Os08g0241600 (glucose-6-phosphate 1-epimerase) in Oryza sativa

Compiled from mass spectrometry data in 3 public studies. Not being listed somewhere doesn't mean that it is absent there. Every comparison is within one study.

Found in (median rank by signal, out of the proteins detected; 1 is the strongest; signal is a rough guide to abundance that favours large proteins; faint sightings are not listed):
  shoot (Oryza sativa with Rhizoctonia solani); no. 1700 of 4300 (1 study)
  shoot; no. 1800 of 4300 (1 study)
  leaf; no. 4300 of 8200 (2 studies, 3300 to 5300)